# PTGES2 (Prostaglandin E synthase 2), Sus scrofa

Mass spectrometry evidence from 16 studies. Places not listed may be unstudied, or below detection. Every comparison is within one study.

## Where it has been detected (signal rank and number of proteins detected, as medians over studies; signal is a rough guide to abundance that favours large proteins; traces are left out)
• left atrium; no. 490 of 5200 (1 study)
• right atrium; no. 530 of 5200 (1 study)
• left ventricle; no. 530 of 5000 (1 study)
• right ventricle; no. 540 of 5000 (1 study)
• anterior pituitary cells; no. 720 of 6400 (1 study)
• heart; no. 420 of 1400 (1 study)
• heart; no. 650 of 2400 (1 study)
• heart left ventricle; no. 690 of 2400 (2 studies, 660 to 730)
• kidney; no. 900 of 3300 (1 study)
• vocal fold; no. 910 of 1600 (1 study)
• skeletal muscle; no. 1300 of 3000 (1 study)
• cerebral cortex; no. 1800 of 4600 (1 study)
• longissimus dorsi muscle; no. 2000 of 5100 (1 study)
• pancreatic ductal organoids; no. 2700 of 8300 (1 study)
• caudate nucleus; no. 2200 of 5100 (1 study)
• distal colon; no. 1800 of 3200 (1 study)
• liver; no. 2500 of 5600 (1 study)
• endometrium; no. 2800 of 5100 (1 study)
• jejunum; no. 2400 of 3500 (1 study)
• granulosa cells; no. 2900 of 4300 (1 study)

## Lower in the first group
• longissimus dorsi muscle of small-body Lijiang pigs | 6 months vs 0 months old, small-body Lijiang pigs | 1.9x (n=3)